## Proteins enriched by an alkyne indole-3-acetic acid probe without a crosslinker in human epithelial cancer cells

Indole-3-acetic acid is produced from tryptophan by gut bacteria. Human epithelial cancer cells were given an indole-3-acetic acid analogue that carries only an alkyne handle and no photo-crosslinking group. After lysis, probe-bound proteins were clicked to biotin and pulled down on neutravidin beads, and this was compared with vehicle-treated cells processed the same way. Without a crosslinker, only proteins that bind the probe covalently or very tightly should survive the enrichment.

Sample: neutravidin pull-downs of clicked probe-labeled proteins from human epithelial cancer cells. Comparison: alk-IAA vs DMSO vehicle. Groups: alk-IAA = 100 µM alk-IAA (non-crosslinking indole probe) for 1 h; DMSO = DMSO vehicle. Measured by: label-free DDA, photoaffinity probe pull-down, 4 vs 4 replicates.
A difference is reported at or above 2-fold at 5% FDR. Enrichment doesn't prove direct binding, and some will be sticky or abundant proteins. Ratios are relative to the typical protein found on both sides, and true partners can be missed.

Of 1035 proteins compared, 8 were enriched.

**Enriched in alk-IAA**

| Gene | Fold | Consistent replicates |
| --- | --- | --- |
| GSTO1 | 2.7x | 4/4 |
| RTN3 | 2.7x | 4/4 |
| ALDH1A1 | 2.2x | 4/4 |
| ALDH2 | 2x | 4/4 |

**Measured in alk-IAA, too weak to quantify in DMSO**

| Gene name | Replicates detected |
| --- | --- |
| ABHD14B | 4/4 |
| HMOX2 | 4/4 |
| PTGES2 | 4/4 |
| LCN2 | 4/4 |

Few proteins pass the enrichment test. Several of them, including GSTO1, ALDH1A1 and ALDH2, are enzymes that use a reactive active-site cysteine, which could form covalent adducts with the probe or its metabolites.